## Whole-cell proteome of human GP2d colorectal cancer cells after 100 nM ACBI3 compared with vehicle

GP2d is a KRAS-mutant human colorectal cancer line. ACBI3 is a pan-KRAS degrader: one end binds KRAS and the other engages the VHL E3 ubiquitin ligase, targeting KRAS for proteasomal destruction. Cells received 100 nM ACBI3 or DMSO, and their proteomes were compared using isobaric tandem-mass-tag labelling.

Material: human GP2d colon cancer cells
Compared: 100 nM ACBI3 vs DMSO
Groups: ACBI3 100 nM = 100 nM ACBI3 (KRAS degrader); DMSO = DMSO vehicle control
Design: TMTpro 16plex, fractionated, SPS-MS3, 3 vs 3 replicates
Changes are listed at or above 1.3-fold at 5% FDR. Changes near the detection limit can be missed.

Of 6723 proteins tested, 2 were higher and 2 lower in “ACBI3 100 nM” than in “DMSO”.

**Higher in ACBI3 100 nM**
Gene	Name	Fold change	Replicates agreeing
RHOB	Rho-related GTP-binding protein RhoB	2.2-fold	3/3
ELF3	ETS-related transcription factor Elf-3	1.7-fold	3/3

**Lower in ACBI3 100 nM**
Gene	Description	Fold change	Replicates agreeing
KRAS	GTPase KRas	5.9-fold	3/3
NKAP/NKAPL	NF-kappa-B-activating protein	2-fold	3/3

KRAS shows the deepest drop, close to sixfold, and remains the dominant change even at the higher dose. A small number of other proteins shift modestly, among them increases in the Rho-family GTPase RhoB and the epithelial transcription factor ELF3, which may reflect downstream responses to reduced KRAS signalling rather than direct degradation.